## Phospholipids and fatty acids in blood plasma of healthy adult humans, negative-mode targeted lipidomics

These are plasma samples from healthy adult controls in a study of Friedreich's ataxia, a neurodegenerative disorder caused by loss of frataxin, which helps build iron-sulfur clusters in mitochondria. Lipids were extracted with butanol/methanol and measured by targeted reversed-phase LC-MS in negative ion mode, which covers glycerophospholipids, free fatty acids and gangliosides.

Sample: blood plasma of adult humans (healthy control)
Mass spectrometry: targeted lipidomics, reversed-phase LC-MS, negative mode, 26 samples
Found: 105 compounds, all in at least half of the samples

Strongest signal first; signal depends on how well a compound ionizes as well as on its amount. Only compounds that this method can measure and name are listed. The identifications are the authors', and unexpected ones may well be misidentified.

PC 16:0_18:2
PC 18:0_18:2
PC 16:0_18:1
PC 16:0_20:4
PC 18:0_18:1
PC 18:2_18:2
PC 18:0_20:4
PC 16:0_20:3
PC 18:0_20:3
PC 18:1_18:2
PC 18:1_18:1
FA 18:1
PC 16:0_22:6
PC 16:0_18:3
PC 16:1_18:2
PC 16:0_16:0
PC 17:0_18:2
PE 16:0_18:2
PE 18:0_18:2
FA 18:2
FA 22:6
PC 14:0_18:2
PC 18:2_20:4
PI 18:0_20:4
PA 18:0_20:4
PC 18:1_20:4
PE 18:0_20:4
PE 18:1_18:2
PC 16:0_22:5
PC 16:0_20:5
PC 18:0_22:6
PC 18:1_20:3
FA 18:0
PC 16:0_16:1
FA 20:4
PC 16:0_22:4
FA 16:0
PC 17:0_18:1
PC 18:0_20:2
PC 18:0_22:4
PC 17:0_20:4
PA 18:0_18:2
PC 18:0_22:5
PC 16:0_18:0
PE 16:0_20:4
PC 16:0_20:2
PE 18:0_18:1
GM3 34:1;O2
PC 18:0_18:3
PC 18:2_20:3
PA 18:0_18:1
PC 14:0_18:1
PC 16:1_20:4
PI 16:0_20:4
PE 18:1_20:4
PA 18:0_22:6
PC 18:2_18:3
PC 15:0_18:2
PC 18:0_20:5
GM3 42:1;O2
PS 20:4_22:4
PI 18:0_18:2
PE 16:0_18:1
PE 18:1_18:1
PE 18:0_20:3
PC 18:1_22:6
PC 18:2_20:0
PC 14:0_20:4
PC 15:0_18:1
PC 14:0_16:0
PC 16:0_20:1
PI 18:1_20:4
FA 22:5
GM3 40:1;O2
PI 18:1_18:2
PI 18:0_18:1
FA 18:3
PC 20:4_20:4
PE 16:0_22:6
PE 18:0_22:6
PE 16:0_22:5
PI 18:1_18:1
PS 18:1_22:4
PC 18:0_18:0
GM3 36:1;O2
LPI 20:4
PI 18:0_22:6
LPA 18:2
PE 18:2_18:2
FA 20:5
GM3 34:2;O2
LPI 18:0
GD1a 36:1;O2
PI 16:0_20:3
FA 20:3
GD3 34:1;O2
PE 18:0_22:5
LPI 18:2
GM3 32:1;O2
FA 22:4
LPI 18:1
PE 18:0_22:4
GD1a 34:1;O2
PI 18:0_22:4
PI 18:0_22:5

Phosphatidylcholines dominate, led by PC 16:0_18:2, PC 18:0_18:2 and PC 16:0_18:1, reflecting the abundance of linoleic acid in human plasma phospholipids. Free oleic, linoleic and docosahexaenoic acids, arachidonate-containing phosphatidylinositols and small amounts of GM3 gangliosides are also detected. Signal intensity depends on ionization efficiency, so comparisons across lipid classes are only approximate.